Title: Arabidopsis thaliana RABA5A Ras-related protein RABA5a

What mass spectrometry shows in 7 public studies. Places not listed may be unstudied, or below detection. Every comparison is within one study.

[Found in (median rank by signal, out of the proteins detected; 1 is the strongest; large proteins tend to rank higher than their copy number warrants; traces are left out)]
root — no. 800 of 7300 (2 studies, 410 to 1200)
shoot — no. 1500 of 6000 (3 studies, 710 to 1800)
seedling (Arabidopsis thaliana with Actinacidiphila cocklensis) — no. 1300 of 2400 (1 study)
seedling (Arabidopsis thaliana with Actinacidiphila bryophytorum) — no. 1400 of 2400 (1 study)
seed — no. 3700 of 7800 (1 study)

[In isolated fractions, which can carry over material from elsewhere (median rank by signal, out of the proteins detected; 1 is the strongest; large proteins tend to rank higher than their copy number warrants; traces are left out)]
seed, monosomes — no. 790 of 6300 (1 study)
seed, polysomes — no. 1500 of 5300 (1 study)

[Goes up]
seedlings of Arabidopsis thaliana Col-0 | 150 mM NaCl for 2 days vs untreated, in Col-0 | 1.8x (n=3)